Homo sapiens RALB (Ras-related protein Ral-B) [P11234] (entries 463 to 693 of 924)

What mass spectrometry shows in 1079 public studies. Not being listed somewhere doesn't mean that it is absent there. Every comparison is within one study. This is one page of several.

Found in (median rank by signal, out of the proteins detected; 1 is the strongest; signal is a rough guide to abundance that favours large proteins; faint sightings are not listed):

bone marrow mesenchymal stem cells: rank 2000 of 4000 (3 studies, 470 to 2700)
myocardium: rank 1700 of 2800 (1 study)
NALM-6 cells: rank 2900 of 8100 (1 study)
HGEK-16 gingival keratinocytes (Homo sapiens with Aggregatibacter actinomycetemcomitans): rank 1800 of 3300 (1 study)
brainstem: rank 2000 of 4000 (1 study)
U937 cells: rank 2300 of 5400 (6 studies, 730 to 4300)
Ewing sarcoma xenograft tumors (Homo sapiens with Mus musculus): rank 2400 of 5600 (1 study)
heart left ventricle: rank 2400 of 5500 (3 studies, 1800 to 3200)
HPB-ALL cells: rank 1800 of 3200 (1 study)
ERα-CALUX cells: rank 2200 of 4700 (1 study)
SK-N-BE(2) cells: rank 2800 of 7600 (1 study)
glioblastoma stem cells: rank 1600 of 2500 (1 study)
OKF6/TERT1 cells: rank 2100 of 4100 (1 study)
luminal progenitor cells: rank 2500 of 5800 (1 study)
MD55A3 cells: rank 2900 of 7700 (1 study)
frontal cortex: rank 2400 of 5300 (2 studies, 1500 to 3200)
anus: rank 1700 of 2600 (1 study)
A375 cells: rank 2500 of 6000 (8 studies, middle half 1600 to 3500)
CuFi-5 cells: rank 2000 of 3700 (1 study)
kidney tubules: rank 2300 of 5000 (1 study)
TIG-3 cells: rank 2700 of 6700 (1 study)
SK-N-SH cells (Homo sapiens with Severe acute respiratory syndrome coronavirus 2): rank 2300 of 4600 (1 study)
lentoid bodies: rank 3100 of 8700 (1 study)
keratinocytes: rank 2200 of 4100 (6 studies, 1100 to 2500)
urothelial tumor cells: rank 2100 of 3700 (1 study)
embryonic stem cells: rank 3000 of 8100 (4 studies, 1300 to 4800)
MDA-MB-468 cells: rank 2500 of 5400 (4 studies, 1500 to 3800)
HEK293 cells: rank 2800 of 6900 (22 studies, middle half 1800 to 3500)
HUVEC-CS cells: rank 2600 of 5900 (1 study)
SW480 and SW620 cells: rank 2100 of 3700 (1 study)
MDA-MB-231 cells: rank 2400 of 4900 (23 studies, middle half 1800 to 2900)
A549 cells (Homo sapiens with Influenza B virus): rank 2500 of 5300 (1 study)
organotypic epidermis: rank 2800 of 6700 (1 study)
peripheral blood leukocytes: rank 2200 of 4100 (1 study)
vertebra bone marrow: rank 2500 of 5400 (1 study)
anterior lens capsule: rank 2500 of 5500 (1 study)
U2OS cells: rank 2800 of 6700 (12 studies, middle half 2200 to 3900)
A549 cells (Homo sapiens with Human adenovirus C serotype 5): rank 2600 of 5600 (1 study)
NCI-H1975 cells: rank 2500 of 5500 (2 studies, 650 to 4400)
small airway: rank 1800 of 2600 (1 study)
myoblasts: rank 1800 of 2700 (2 studies, 1300 to 2200)
A2780 cells: rank 3000 of 7600 (2 studies, 2600 to 3300)
aortic smooth muscle cells: rank 2500 of 5300 (1 study)
CD34+ hematopoietic stem/progenitor cells: rank 2900 of 7000 (1 study)
spleen: rank 2000 of 3200 (1 study)
LN-229 cells: rank 1900 of 2900 (1 study)
WM239A cells: rank 2900 of 7200 (1 study)
epithelial cells: rank 1900 of 2900 (1 study)
hippocampus: rank 2300 of 4200 (3 studies, 1700 to 2600)
cultured cancer cells: rank 3200 of 8300 (1 study)
Calu-3 cells (Homo sapiens with Severe acute respiratory syndrome coronavirus 2): rank 3000 of 7400 (4 studies, 1200 to 4100)
pancreatic islets: rank 2700 of 5800 (2 studies, 1800 to 3500)
SNU-423 cells: rank 2900 of 6600 (1 study)
H1944 cells: rank 1800 of 2700 (1 study)
honeycomb cyst airway: rank 2100 of 3500 (1 study)
cartilage chondrocytes: rank 2000 of 3100 (1 study)
dorsolateral prefrontal cortex: rank 1900 of 2800 (1 study)
transplanted colon organoids: rank 2400 of 4700 (1 study)
SH-SY5Y cells: rank 3100 of 7500 (11 studies, middle half 2200 to 4100)
low-grade serous ovarian carcinoma cell lines: rank 2600 of 5500 (1 study)
HGEK-16 gingival keratinocytes (Homo sapiens with Aggregatibacter aphrophilus): rank 2000 of 3300 (1 study)
iPSC-derived astrocytes (Homo sapiens with JC polyomavirus): rank 3100 of 7600 (1 study)
coronary artery smooth muscle cells: rank 2100 of 3600 (2 studies, 1900 to 2400)
QH cells: rank 2100 of 3500 (1 study)
HGEK-16 gingival keratinocytes: rank 2000 of 3100 (1 study)
myoblasts (Homo sapiens with Zika virus): rank 2100 of 3300 (1 study)
telencephalic organoids: rank 2800 of 5900 (1 study)
Ramos cells: rank 2900 of 6600 (3 studies, 1300 to 4200)
lung adenocarcinoma cells: rank 3000 of 7100 (2 studies, 2100 to 3900)
HSB-2 cells: rank 2100 of 3300 (1 study)
ME-1 cells: rank 2700 of 5800 (1 study)
premotor cortex: rank 2200 of 3700 (1 study)
OMM2.5 cells: rank 2100 of 3400 (1 study)
SK-N-SH cells: rank 2100 of 3300 (1 study)
HGEK-16 gingival keratinocytes (Homo sapiens with Aggregatibacter aphrophilus with Aggregatibacter actinomycetemcomitans): rank 2100 of 3300 (1 study)
iPSC-derived myoblasts: rank 2800 of 5700 (1 study)
dental pulp stem cells: rank 2400 of 4400 (1 study)
cancer cell lines: rank 3100 of 6900 (2 studies, 2700 to 3400)
medulla oblongata: rank 2000 of 2900 (1 study)
urothelial tumoroids: rank 2300 of 3800 (1 study)
pancreatic cancer cell lines: rank 2200 of 3500 (1 study)
pelvis: rank 2700 of 5400 (1 study)
SNU-C5 cells (Homo sapiens with Escherichia coli): rank 3500 of 9100 (1 study)
tumor: rank 2900 of 6200 (1 study)
AMO-1 cells: rank 2700 of 5300 (1 study)
MV4-11 cells: rank 3000 of 6700 (5 studies, 1600 to 3300)
SUP-T1 cells: rank 2100 of 3100 (1 study)
paraganglioma: rank 2200 of 3500 (1 study)
pancreatic tumor epithelium: rank 2100 of 3200 (1 study)
U251 cells: rank 2200 of 3600 (1 study)
circulating osteoprogenitor cells: rank 2000 of 2900 (1 study)
foreskin fibroblasts: rank 2000 of 3000 (3 studies, 1000 to 3300)
LGG275 astrocytoma cells: rank 2700 of 5300 (1 study)
adipose-derived stem cells: rank 2100 of 3100 (1 study)
olfactory neuroepithelial cells: rank 2000 of 2900 (1 study)
C-28/I2 cells: rank 2300 of 3800 (1 study)
PSN1 cells: rank 3500 of 8900 (1 study)
SK-N-SH cells (Homo sapiens with Japanese encephalitis virus): rank 2100 of 3200 (1 study)
prostate cancer organoids: rank 3200 of 7100 (1 study)
occipital cortex: rank 2300 of 3800 (1 study)
UM-UC-3 cells: rank 2400 of 4100 (2 studies, 2000 to 2900)
SeAx cells: rank 2200 of 3500 (1 study)
THP-1 cells (Homo sapiens with Mycobacterium marinum): rank 2100 of 3100 (1 study)
iPSC-derived podocytes: rank 2200 of 3400 (1 study)
tear fluid: rank 2100 of 3100 (3 studies, 1200 to 2200)
cardiac microtissue: rank 2200 of 3300 (1 study)
NCI-H292 cells: rank 2900 of 6000 (1 study)
HK-2 cells (Homo sapiens with Severe acute respiratory syndrome coronavirus 2): rank 2500 of 4300 (1 study)
SNU-C5 cells: rank 3400 of 8000 (1 study)
RPE1 cells: rank 2600 of 4600 (3 studies, 1100 to 2800)
urinary bladder: rank 2600 of 4600 (1 study)
SK-N-SH cells (Homo sapiens with West Nile virus): rank 2200 of 3200 (1 study)
ALL-SIL cells: rank 2200 of 3300 (1 study)
pancreatic neuroendocrine neoplasm: rank 3200 of 7000 (1 study)
P12-ICHIKAWA cells: rank 2200 of 3300 (1 study)
GSC456 glioblastoma stem cells: rank 3200 of 7000 (1 study)
cultured breast cell line: rank 3300 of 6900 (1 study)
skin tumor: rank 3200 of 6500 (1 study)
NBL-S cells: rank 2500 of 3900 (1 study)
143B cells: rank 2700 of 4500 (1 study)
A549-ACE2 cells: rank 3100 of 6000 (2 studies, 2800 to 3400)
carotid atherosclerotic plaque: rank 2700 of 4400 (1 study)
olfactory mucosa: rank 2300 of 3300 (1 study)
iPSC-derived cardiac cells: rank 3400 of 6800 (1 study)
T-REx-293 cells: rank 3900 of 8900 (1 study)
CCRF-CEM cells: rank 2500 of 3600 (1 study)
liver spheroids: rank 3200 of 5900 (1 study)
ML-2 cells: rank 3200 of 5800 (1 study)
MDA-MB-415 cells: rank 2600 of 4000 (1 study)
kidney tubular epithelial cells: rank 4000 of 9200 (1 study)
UT-7 cells: rank 3200 of 5900 (1 study)
N/TERT keratinocytes: rank 2900 of 4700 (1 study)
A549-ACE2 cells (Homo sapiens with Severe acute respiratory syndrome coronavirus 2): rank 3300 of 6000 (2 studies, 2900 to 3700)
HEL92.1.7 cells: rank 3200 of 5800 (1 study)
nasal epithelium ALI culture: rank 2800 of 4300 (1 study)
bone marrow plasma cells: rank 2800 of 4400 (2 studies, 1600 to 4100)
LM2 cells: rank 3700 of 7400 (1 study)
TEX cells: rank 3500 of 6800 (1 study)
iPSC-derived neural cells: rank 4000 of 8300 (1 study)
stem cell-derived cardiomyocyte aggregates: rank 2800 of 4000 (1 study)
MM.1S cells: rank 3200 of 5400 (5 studies, 1500 to 3500)
nasal epithelium ALI culture (Homo sapiens with Severe acute respiratory syndrome coronavirus 2): rank 2900 of 4300 (1 study)
K029A cells: rank 3500 of 6300 (1 study)
SUM159PT cells: rank 3300 of 5500 (3 studies, 1000 to 3700)
A549-ACE2 cells (Homo sapiens with Severe acute respiratory syndrome-related coronavirus): rank 3400 of 5700 (1 study)
A375R cells: rank 3400 of 5600 (1 study)
intracellular in epithelial cells (Pseudomonas aeruginosa with Homo sapiens): rank 2900 of 4200 (1 study)
T2 cells: rank 3100 of 4700 (1 study)
D283 Med cells: rank 4500 of 9600 (1 study)
OCI-AML2 cells: rank 3300 of 5200 (2 studies, 3000 to 3600)
SIG-M5 cells: rank 3500 of 5800 (1 study)
KG-1a cells: rank 3500 of 6000 (1 study)
SaOS-2 cells: rank 3800 of 7000 (1 study)
osteosarcoma cells: rank 3900 of 7100 (1 study)
brain organoids (Homo sapiens with Oropouche virus): rank 3400 of 5200 (1 study)
Mono-Mac-6 cells: rank 3600 of 6000 (1 study)
tumor pericytes: rank 3500 of 5600 (1 study)
QBI-293 cells: rank 4000 of 7000 (1 study)
HAP1 cells: rank 4100 of 7100 (7 studies, 2400 to 5900)
fibroblasts (Homo sapiens with Murine respirovirus): rank 4100 of 7300 (1 study)
cervical squamous cell carcinoma cells: rank 3900 of 6300 (1 study)
medulloblastoma tumor: rank 4400 of 8300 (1 study)
NCI-H2030 cells: rank 3700 of 5600 (2 studies, 3200 to 4200)
retinal pigment epithelium: rank 4100 of 7100 (1 study)
medulloblastoma: rank 4300 of 7700 (2 studies, 4300 to 4400)
SK-MEL-147 cells: rank 4400 of 8000 (1 study)
KCNR cells: rank 4600 of 8700 (1 study)
RPMI-8226 cells: rank 3900 of 6200 (2 studies, 3400 to 4400)
PL-21 cells: rank 3800 of 5700 (1 study)
giant cell tumor of bone cells: rank 4300 of 7000 (1 study)
SET-2 cells: rank 3900 of 5900 (1 study)
OCI-AML5 cells: rank 3900 of 5900 (1 study)
1BR3-hTERT cells: rank 4400 of 7400 (1 study)
stem cell-derived cerebral organoids: rank 3900 of 5600 (1 study)
Hep3B2.1-7 cells: rank 4200 of 6600 (1 study)
HFFF2 cells: rank 4300 of 6700 (1 study)
A549-hACE2 cells (Homo sapiens with Severe acute respiratory syndrome coronavirus 2): rank 4300 of 6700 (1 study)
EOL-1 cells: rank 4100 of 5900 (1 study)
A549-hACE2 cells: rank 4400 of 6700 (1 study)
PLB-985 cells: rank 4100 of 5900 (1 study)
iPSC-derived neuronal cells: rank 4700 of 7600 (1 study)
colon cancer cells: rank 4200 of 6100 (1 study)
KG-1 cells: rank 4200 of 6000 (1 study)
embryoid bodies: rank 4600 of 7200 (1 study)
HFFF2 cells (Homo sapiens with Human betaherpesvirus 5): rank 4500 of 6800 (1 study)
OPM-2 cells: rank 5000 of 8100 (1 study)
BLM cells: rank 4900 of 7700 (1 study)
iPSC-derived retinal pigment epithelium: rank 4900 of 7600 (1 study)
HEK293 Flp-In cells: rank 5200 of 8400 (1 study)
Mast97 cells: rank 5600 of 8700 (1 study)
MAST109 cells: rank 5700 of 8700 (1 study)
JJN-3 cells: rank 5700 of 8400 (1 study)
Merkel cell carcinoma xenograft tumor (Homo sapiens with Mus musculus): rank 7100 of 11000 (1 study)

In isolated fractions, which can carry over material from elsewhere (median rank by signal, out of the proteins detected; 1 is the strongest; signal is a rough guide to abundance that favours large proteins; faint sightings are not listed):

K562 cells, mitochondria insoluble fraction: rank 69 of 2700 (1 study)
NLF cells, plasma membrane: rank 110 of 4300 (1 study)
seminal plasma, extracellular vesicles: rank 100 of 2200 (1 study)
THP-1 macrophages, lipid droplets: rank 99 of 1600 (1 study)
NBL-S cells, plasma membrane: rank 180 of 4800 (1 study)
SH-SY5Y cells, plasma membrane: rank 200 of 4600 (1 study)
SK-N-AS cells, plasma membrane: rank 210 of 4400 (1 study)
trophectoderm stem cells, extracellular vesicles: rank 160 of 2300 (1 study)
MCF7 cells, membrane and organelle fraction: rank 150 of 1800 (1 study)
Caco-2 cells, membranes: rank 190 of 2600 (1 study)
NB-EBC1 cells, plasma membrane: rank 260 of 5000 (1 study)
Kelly cells, plasma membrane: rank 220 of 3400 (1 study)
SHEP21N cells, membranes: rank 220 of 3200 (1 study)
HT-29 cells, extracellular vesicles: rank 190 of 2300 (1 study)
vascular smooth muscle cells, extracellular vesicles: rank 270 of 3900 (1 study)
PANC-1 cells, extracellular vesicles: rank 220 of 2500 (1 study)
Expi293F cells, extracellular vesicles: rank 250 of 2900 (1 study)
dermal fibroblasts, extracellular matrix: rank 180 of 1400 (1 study)
K562 cells, mitochondria soluble fraction: rank 230 of 2200 (1 study)
A549 cells, late endosomes (Homo sapiens with Influenza A virus): rank 440 of 7200 (1 study)
urine, extracellular vesicles: rank 190 of 1300 (6 studies, 78 to 390)
amniotic fluid, extracellular vesicles: rank 320 of 3400 (3 studies, 150 to 820)
A549 cells, early endosomes (Homo sapiens with Influenza A virus): rank 470 of 7400 (1 study)
NGP cells, plasma membrane: rank 440 of 5500 (1 study)
ARPE-19 cells, early endosomes: rank 310 of 2600 (1 study)
ARPE-19 cells, late endosomes: rank 310 of 2400 (1 study)
IMR-5 cells, plasma membrane: rank 430 of 4500 (1 study)
umbilical vein endothelial cells, mitochondria (Homo sapiens with Acinetobacter baumannii): rank 330 of 2600 (1 study)
PC-3 cells, extracellular vesicles: rank 210 of 1000 (1 study)
P493-6 cells, membranes: rank 360 of 2700 (1 study)
platelets, extracellular vesicles: rank 200 of 810 (1 study)
MDA-MB-231 cells, membranes: rank 450 of 4300 (1 study)
786-O cells, extracellular vesicles: rank 200 of 690 (1 study)
ascites, extracellular vesicles: rank 300 of 1600 (2 studies, 240 to 360)
SK-N-BE(2)-C cells, plasma membrane: rank 540 of 4900 (1 study)
fibroblasts, organelles: rank 650 of 6700 (1 study)
fibroblasts, organelles (Homo sapiens with Murine respirovirus): rank 650 of 6700 (1 study)
PLB-985 cells, extracellular vesicles: rank 310 of 1500 (1 study)